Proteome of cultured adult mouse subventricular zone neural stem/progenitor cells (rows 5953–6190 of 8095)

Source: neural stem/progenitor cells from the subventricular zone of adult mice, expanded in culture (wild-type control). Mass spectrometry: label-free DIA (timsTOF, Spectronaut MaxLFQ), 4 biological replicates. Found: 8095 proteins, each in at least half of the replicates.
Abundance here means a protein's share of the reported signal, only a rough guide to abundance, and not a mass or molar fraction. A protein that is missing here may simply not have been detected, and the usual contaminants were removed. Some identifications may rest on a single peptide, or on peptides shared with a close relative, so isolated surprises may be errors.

| Rank | Gene | Protein | Amount (ppm) |
| --- | --- | --- | --- |
| 5953 | Lipt2 | Octanoyl-[acyl-carrier-protein]:protein N-octanoyltransferase LIPT2, mitochondrial | 6 |
| 5954 | Gja1 | Gap junction alpha-1 protein | 6 |
| 5955 | Tppp | Tubulin polymerization-promoting protein | 6 |
| 5956 | Washc3 | WASH complex subunit 3 | 6 |
| 5957 | Lin54 | Protein lin-54 homolog | 6 |
| 5958 | Usp45 | Ubiquitin carboxyl-terminal hydrolase 45 | 6 |
| 5959 | Calcrl | Calcitonin gene-related peptide type 1 receptor | 6 |
| 5960 | Cuedc2 | CUE domain-containing protein 2 | 6 |
| 5961 | Usf2 | Upstream stimulatory factor 2 | 6 |
| 5962 | Ttc39b | Tetratricopeptide repeat protein 39B | 6 |
| 5963 | Rab2b | Ras-related protein Rab-2B | 6 |
| 5964 | Rbfa | Putative ribosome-binding factor A, mitochondrial | 5.9 |
| 5965 | Ift74 | Intraflagellar transport protein 74 homolog | 5.9 |
| 5966 | Tmem242 | Transmembrane protein 242 | 5.9 |
| 5967 | Kctd15 | BTB/POZ domain-containing protein KCTD15 | 5.9 |
| 5968 | Nsrp1 | Nuclear speckle splicing regulatory protein 1 | 5.9 |
| 5969 | Mettl5 | rRNA N(6)-adenosine-methyltransferase METTL5 | 5.9 |
| 5970 | Pigh | Phosphatidylinositol N-acetylglucosaminyltransferase subunit H | 5.9 |
| 5971 | Arhgef10l | Rho guanine nucleotide exchange factor 10-like protein | 5.9 |
| 5972 | Zfp292 | Zinc finger protein 292 | 5.9 |
| 5973 | Osgepl1 | tRNA N6-adenosine threonylcarbamoyltransferase, mitochondrial | 5.9 |
| 5974 | Fbn1 | Fibrillin-1 | 5.9 |
| 5975 | Bin3 | Bridging integrator 3 | 5.9 |
| 5976 | Tgif2 | Homeobox protein TGIF2 | 5.9 |
| 5977 | Clspn | Claspin | 5.9 |
| 5978 | Prxl2b | Prostamide/prostaglandin F synthase | 5.9 |
| 5979 | Becn1 | Beclin-1 | 5.9 |
| 5980 | Zfp62 | Zinc finger protein 62 | 5.9 |
| 5981 | Dctd | Deoxycytidylate deaminase | 5.9 |
| 5982 | Cstpp1 | Centriolar satellite-associated tubulin polyglutamylase complex regulator 1 | 5.9 |
| 5983 | Rttn | Rotatin | 5.9 |
| 5984 | Fem1aa | Protein fem-1 homolog A-A | 5.8 |
| 5985 | Ptdss1 | Phosphatidylserine synthase 1 | 5.8 |
| 5986 | Azi2 | 5-azacytidine-induced protein 2 | 5.8 |
| 5987 | Rab22a | Ras-related protein Rab-22A | 5.8 |
| 5988 | Rab39b | Ras-related protein Rab-39B | 5.8 |
| 5989 | Gorab | RAB6-interacting golgin | 5.8 |
| 5990 | Anapc15 | Anaphase-promoting complex subunit 15 | 5.8 |
| 5991 | Rmc1 | Regulator of MON1-CCZ1 complex | 5.8 |
| 5992 | Mapk1ip1l | MAPK-interacting and spindle-stabilizing protein-like | 5.8 |
| 5993 | Scml4 | Sex comb on midleg-like protein 4 | 5.8 |
| 5994 | Ctdsp1 | Carboxy-terminal domain RNA polymerase II polypeptide A small phosphatase 1 | 5.8 |
| 5995 | Pan3 | PAN2-PAN3 deadenylation complex subunit Pan3 | 5.8 |
| 5996 | Ski | Ski oncogene | 5.8 |
| 5997 | Appbp2 | Amyloid protein-binding protein 2 | 5.8 |
| 5998 | Pot1 | Protection of telomeres protein 1 | 5.8 |
| 5999 | Cfap298 | Cilia- and flagella-associated protein 298 | 5.8 |
| 6000 | Dnttip1 | Deoxynucleotidyltransferase terminal-interacting protein 1 | 5.8 |
| 6001 | Fbln1 | Fibulin-1 | 5.8 |
| 6002 | Mex3d | RNA-binding protein MEX3D | 5.8 |
| 6003 | S100a4 | Protein S100-A4 | 5.8 |
| 6004 | Wscd1 | Sialate:O-sulfotransferase 1 | 5.8 |
| 6005 | Wwc1 | Protein KIBRA | 5.8 |
| 6006 | Fuom | Fucose mutarotase | 5.8 |
| 6007 | Abhd13 | Protein ABHD13 | 5.8 |
| 6008 | Arid4a | AT-rich interactive domain-containing protein 4A | 5.8 |
| 6009 | Ino80 | Chromatin-remodeling ATPase INO80 | 5.7 |
| 6010 | Znf319 | Zinc finger protein 319 | 5.7 |
| 6011 | Ino80d | INO80 complex subunit D | 5.7 |
| 6012 | Selenoh | Selenoprotein H | 5.7 |
| 6013 | Bltp1 | Bridge-like lipid transfer protein family member 1 | 5.7 |
| 6014 | Tmem123 | Porimin | 5.7 |
| 6015 | Gdap2 | Ganglioside-induced differentiation-associated protein 2 | 5.7 |
| 6016 | Dalrd3 | DALR anticodon-binding domain-containing protein 3 | 5.7 |
| 6017 | Map2k3 | Dual specificity mitogen-activated protein kinase kinase 3 | 5.7 |
| 6018 | Paip2 | Polyadenylate-binding protein-interacting protein 2 | 5.7 |
| 6019 | Slc22a23 | Solute carrier family 22 member 23 | 5.7 |
| 6020 | Taf10 | Transcription initiation factor TFIID subunit 10 | 5.7 |
| 6021 | Pex13 | Peroxisomal membrane protein PEX13 | 5.7 |
| 6022 | Tmem63a | Mechanosensitive cation channel TMEM63A | 5.7 |
| 6023 | Bace1 | Beta-secretase 1 | 5.7 |
| 6024 | Ap3b2 | AP-3 complex subunit beta-2 | 5.7 |
| 6025 | Gprasp3 | G protein-coupled receptor associated sorting protein 3 | 5.7 |
| 6026 | Afap1l2 | Actin filament-associated protein 1-like 2 | 5.7 |
| 6027 | Gtf2h5 | General transcription factor IIH subunit 5 | 5.7 |
| 6028 | Nktr | NK-tumor recognition protein | 5.7 |
| 6029 | Tmem229a | Transmembrane protein 229A | 5.7 |
| 6030 | Cibar1 | CBY1-interacting BAR domain-containing protein 1 | 5.7 |
| 6031 | Syngr1 | Synaptogyrin-1 | 5.7 |
| 6032 | Wdr45 | WD repeat domain phosphoinositide-interacting protein 4 | 5.7 |
| 6033 | Card19 | Caspase recruitment domain-containing protein 19 | 5.7 |
| 6034 | Znf654 | Zinc finger protein 654 | 5.7 |
| 6035 | Dnajb14 | DnaJ homolog subfamily B member 14 | 5.6 |
| 6036 | Id3 | DNA-binding protein inhibitor ID-3 | 5.6 |
| 6037 | Aplf | Aprataxin and PNK-like factor | 5.6 |
| 6038 | Ccdc174 | Coiled-coil domain-containing protein 174 | 5.6 |
| 6039 | Lrfn4 | Leucine-rich repeat and fibronectin type-III domain-containing protein 4 | 5.6 |
| 6040 | Fn1 | Fibronectin | 5.6 |
| 6041 | Top3a | DNA topoisomerase 3-alpha | 5.6 |
| 6042 | Znf800 | Zinc finger protein 800 | 5.6 |
| 6043 | Ptpro | Receptor-type tyrosine-protein phosphatase O | 5.6 |
| 6044 | Spice1 | Spindle and centriole-associated protein 1 | 5.6 |
| 6045 | Nsun6 | tRNA (cytosine(72)-C(5))-methyltransferase NSUN6 | 5.6 |
| 6046 | Custos | Protein CUSTOS | 5.6 |
| 6047 | Epc1 | Enhancer of polycomb homolog 1 | 5.6 |
| 6048 | St7 | Suppressor of tumorigenicity 7 protein | 5.6 |
| 6049 | Ankzf1 | tRNA endonuclease ANKZF1 | 5.6 |
| 6050 | Kank4 | KN motif and ankyrin repeat domain-containing protein 4 | 5.6 |
| 6051 | Smg5 | Nonsense-mediated mRNA decay factor SMG5 | 5.6 |
| 6052 | Ift46 | Intraflagellar transport protein 46 homolog | 5.6 |
| 6053 | Acer3 | Alkaline ceramidase 3 | 5.5 |
| 6054 | Caskin2 | Caskin-2 | 5.5 |
| 6055 | Eya3 | Protein phosphatase EYA3 | 5.5 |
| 6056 | Oxsm | 3-oxoacyl-[acyl-carrier-protein] synthase, mitochondrial | 5.5 |
| 6057 | Cdca3 | Cell division cycle-associated protein 3 | 5.5 |
| 6058 | Col4a1 | Collagen alpha-1(IV) chain | 5.5 |
| 6059 | Synj2bp | Synaptojanin-2-binding protein | 5.5 |
| 6060 | Dnajb9 | DnaJ homolog subfamily B member 9 | 5.5 |
| 6061 | Notch2 | Neurogenic locus notch homolog protein 2 | 5.5 |
| 6062 | Trim2 | Tripartite motif-containing protein 2 | 5.5 |
| 6063 | Prr14 | Proline-rich protein 14 | 5.5 |
| 6064 | Yaf2 | YY1-associated factor 2 | 5.5 |
| 6065 | Zcchc9 | Zinc finger CCHC domain-containing protein 9 | 5.5 |
| 6066 | Ttc9 | Tetratricopeptide repeat protein 9A | 5.5 |
| 6067 | Ppcdc | Phosphopantothenoylcysteine decarboxylase | 5.5 |
| 6068 | Bfar | Bifunctional apoptosis regulator | 5.5 |
| 6069 | Mtbp | Mdm2-binding protein | 5.5 |
| 6070 | Znf771 | Zinc finger protein 771 | 5.5 |
| 6071 | Pkd1 | Polycystin-1 | 5.5 |
| 6072 | Pros1 | Vitamin K-dependent protein S | 5.5 |
| 6073 | Fra10ac1 | Protein FRA10AC1 homolog | 5.5 |
| 6074 | Stard5 | StAR-related lipid transfer protein 5 | 5.5 |
| 6075 | Tex264 | Testis-expressed protein 264 homolog | 5.5 |
| 6076 | Znf423 | Zinc finger protein 423 | 5.5 |
| 6077 | Alkbh6 | Probable RNA/DNA demethylase ALKBH6 | 5.5 |
| 6078 | Fbxo4 | F-box only protein 4 | 5.5 |
| 6079 | Ankrd49 | Ankyrin repeat domain-containing protein 49 | 5.5 |
| 6080 | Stard3nl | STARD3 N-terminal-like protein | 5.5 |
| 6081 | Ccdc97 | Coiled-coil domain-containing protein 97 | 5.4 |
| 6082 | Tmem176b | Transmembrane protein 176B | 5.4 |
| 6083 | Tmem41b | Transmembrane protein 41B | 5.4 |
| 6084 | Fam177a1 | Protein FAM177A1 | 5.4 |
| 6085 | Nudt8 | Mitochondrial coenzyme A diphosphatase NUDT8 | 5.4 |
| 6086 | Wwp1 | NEDD4-like E3 ubiquitin-protein ligase WWP1 | 5.4 |
| 6087 | Gan | Gigaxonin | 5.4 |
| 6088 | Pagr1a | PAXIP1-associated glutamate-rich protein 1A | 5.4 |
| 6089 | Birc2 | Baculoviral IAP repeat-containing protein 2 | 5.4 |
| 6090 | Hip1r | Huntingtin-interacting protein 1-related protein | 5.4 |
| 6091 | Ebp | 3-beta-hydroxysteroid-Delta(8),Delta(7)-isomerase | 5.4 |
| 6092 | Pecr | Peroxisomal trans-2-enoyl-CoA reductase | 5.4 |
| 6093 | Lrp8 | Low-density lipoprotein receptor-related protein 8 | 5.4 |
| 6094 | Gbp2 | Guanylate-binding protein 2 | 5.4 |
| 6095 | Gtf3c6 | General transcription factor 3C polypeptide 6 | 5.4 |
| 6096 | Adcyap1r1 | Pituitary adenylate cyclase-activating polypeptide type I receptor | 5.4 |
| 6097 | Rnf138 | E3 ubiquitin-protein ligase RNF138 | 5.4 |
| 6098 | Nkiras2 | NF-kappa-B inhibitor-interacting Ras-like protein 2 | 5.4 |
| 6099 | Phospho2 | Pyridoxal phosphate phosphatase PHOSPHO2 | 5.4 |
| 6100 | Fbxo6 | F-box only protein 6 | 5.4 |
| 6101 | Tsr3 | 18S rRNA aminocarboxypropyltransferase | 5.4 |
| 6102 | Sh3d19 | SH3 domain-containing protein 19 | 5.4 |
| 6103 | Bad | Bcl2-associated agonist of cell death | 5.4 |
| 6104 | Rad1 | Cell cycle checkpoint protein RAD1 | 5.4 |
| 6105 | Nudt1 | Oxidized purine nucleoside triphosphate hydrolase | 5.4 |
| 6106 | Dennd1a | DENN domain-containing protein 1A | 5.3 |
| 6107 | Ascc1 | Activating signal cointegrator 1 complex subunit 1 | 5.3 |
| 6108 | Dpf1 | Zinc finger protein neuro-d4 | 5.3 |
| 6109 | Sox1 | Transcription factor SOX-1 | 5.3 |
| 6110 | Tsr2 | Pre-rRNA-processing protein TSR2 homolog | 5.3 |
| 6111 | Plxnc1 | Plexin-C1 | 5.3 |
| 6112 | Ift56 | Intraflagellar transport protein 56 | 5.3 |
| 6113 | Tcf3 | Transcription factor E2-alpha | 5.3 |
| 6114 | Mink1 | Misshapen-like kinase 1 | 5.3 |
| 6115 | Pdk2 | [Pyruvate dehydrogenase (acetyl-transferring)] kinase isozyme 2, mitochondrial | 5.3 |
| 6116 | Hectd2 | Probable E3 ubiquitin-protein ligase HECTD2 | 5.3 |
| 6117 | Tnrc6c | Trinucleotide repeat-containing gene 6C protein | 5.3 |
| 6118 | Desi1 | Desumoylating isopeptidase 1 | 5.3 |
| 6119 | Rnf10 | E3 ubiquitin-protein ligase RNF10 | 5.3 |
| 6120 | Cuedc1 | CUE domain-containing protein 1 | 5.3 |
| 6121 | Riok1 | Serine/threonine-protein kinase RIO1 | 5.3 |
| 6122 | Blm | RecQ-like DNA helicase BLM | 5.3 |
| 6123 | Sh3bp4 | SH3 domain-binding protein 4 | 5.3 |
| 6124 | Celsr2 | Cadherin EGF LAG seven-pass G-type receptor 2 | 5.3 |
| 6125 | Dync2li1 | Cytoplasmic dynein 2 light intermediate chain 1 | 5.3 |
| 6126 | Slc2a3 | Solute carrier family 2, facilitated glucose transporter member 3 | 5.3 |
| 6127 | Dennd11 | DENN domain-containing protein 11 | 5.3 |
| 6128 | Epha5 | Ephrin type-A receptor 5 | 5.3 |
| 6129 | Utp23 | rRNA-processing protein UTP23 homolog | 5.3 |
| 6130 | Nrde2 | Nuclear exosome regulator NRDE2 | 5.3 |
| 6131 | Arhgef10 | Rho guanine nucleotide exchange factor 10 | 5.3 |
| 6132 | Twsg1 | Twisted gastrulation protein homolog 1 | 5.2 |
| 6133 | Adgrg6 | Adhesion G-protein coupled receptor G6 | 5.2 |
| 6134 | Fam168a | Protein FAM168A | 5.2 |
| 6135 | Plekhm2 | Pleckstrin homology domain-containing family M member 2 | 5.2 |
| 6136 | Zrsr2 | U2 small nuclear ribonucleoprotein auxiliary factor 35 kDa subunit-related protein 2 | 5.2 |
| 6137 | Odf2 | Outer dense fiber protein 2 | 5.2 |
| 6138 | Gnptab | N-acetylglucosamine-1-phosphotransferase subunits alpha/beta | 5.2 |
| 6139 | Rad17 | Cell cycle checkpoint protein RAD17 | 5.2 |
| 6140 | Kgd4 | Alpha-ketoglutarate dehydrogenase component 4 | 5.2 |
| 6141 | Lrp5 | Low-density lipoprotein receptor-related protein 5 | 5.2 |
| 6142 | Trmt10a | tRNA methyltransferase 10 homolog A | 5.2 |
| 6143 | Serhl | Serine hydrolase-like protein | 5.2 |
| 6144 | Ttc8 | Tetratricopeptide repeat protein 8 | 5.1 |
| 6145 | Acy3 | N-acyl-aromatic-L-amino acid amidohydrolase (carboxylate-forming) | 5.1 |
| 6146 | Fam133b | Protein FAM133B | 5.1 |
| 6147 | Pradc1 | Protease-associated domain-containing protein 1 | 5.1 |
| 6148 | Kctd3 | BTB/POZ domain-containing protein KCTD3 | 5.1 |
| 6149 | Atp11a | Phospholipid-transporting ATPase IH | 5.1 |
| 6150 | Q8BGC1 | UPF0489 protein C5orf22 homolog | 5.1 |
| 6151 | Nfatc3 | Nuclear factor of activated T-cells, cytoplasmic 3 | 5.1 |
| 6152 | Elovl1 | Very long chain fatty acid elongase 1 | 5.1 |
| 6153 | Tiam1 | Rho guanine nucleotide exchange factor TIAM1 | 5.1 |
| 6154 | Brf1 | Transcription factor IIIB 90 kDa subunit | 5.1 |
| 6155 | Aggf1 | Angiogenic factor with G patch and FHA domains 1 | 5.1 |
| 6156 | Laptm4a | Lysosomal-associated transmembrane protein 4A | 5.1 |
| 6157 | Ska2 | SKA complex subunit 2 | 5.1 |
| 6158 | Papolg | Poly(A) polymerase gamma | 5.1 |
| 6159 | Zdhhc6 | Palmitoyltransferase ZDHHC6 | 5.1 |
| 6160 | Slc25a16 | Solute carrier family 25 member 16 | 5.1 |
| 6161 | Spa17 | Sperm surface protein Sp17 | 5.1 |
| 6162 | Arsk | Arylsulfatase K | 5.1 |
| 6163 | Nectin1 | Nectin-1 | 5.1 |
| 6164 | Sirt4 | NAD-dependent protein lipoamidase sirtuin-4, mitochondrial | 5.1 |
| 6165 | Mrpl33 | Large ribosomal subunit protein bL33m | 5 |
| 6166 | Msantd2 | Myb/SANT-like DNA-binding domain-containing protein 2 | 5 |
| 6167 | Mast2 | Microtubule-associated serine/threonine-protein kinase 2 | 5 |
| 6168 | Rab13 | Ras-related protein Rab-13 | 5 |
| 6169 | Mical3 | [F-actin]-monooxygenase MICAL3 | 5 |
| 6170 | Kansl1 | KAT8 regulatory NSL complex subunit 1 | 5 |
| 6171 | Fzd2 | Frizzled-2 | 5 |
| 6172 | Pign | GPI ethanolamine phosphate transferase 1 | 5 |
| 6173 | Tmem9 | Proton-transporting V-type ATPase complex assembly regulator TMEM9 | 5 |
| 6174 | Mtres1 | Mitochondrial transcription rescue factor 1 | 5 |
| 6175 | Kcnd3 | A-type voltage-gated potassium channel KCND3 | 5 |
| 6176 | N4bp2l2 | NEDD4-binding protein 2-like 2 | 5 |
| 6177 | Sema3a | Semaphorin-3A | 5 |
| 6178 | Maz | Myc-associated zinc finger protein | 5 |
| 6179 | Naa11 | N-alpha-acetyltransferase 11 | 5 |
| 6180 | Ice1 | Little elongation complex subunit 1 | 5 |
| 6181 | Ndufa1 | NADH dehydrogenase [ubiquinone] 1 alpha subcomplex subunit 1 | 5 |
| 6182 | Dvl3 | Segment polarity protein dishevelled homolog DVL-3 | 5 |
| 6183 | Bcl9l | B-cell CLL/lymphoma 9-like protein | 5 |
| 6184 | Cenpu | Centromere protein U | 5 |
| 6185 | Vamp3 | Vesicle-associated membrane protein 3 | 5 |
| 6186 | Tmem260 | Protein O-mannosyl-transferase TMEM260 | 5 |
| 6187 | Dstyk | Dual serine/threonine and tyrosine protein kinase | 5 |
| 6188 | Sdc4 | Syndecan-4 | 4.9 |
| 6189 | Tceal8 | Transcription elongation factor A protein-like 8 | 4.9 |
| 6190 | Rigi | Antiviral innate immune response receptor RIG-I | 4.9 |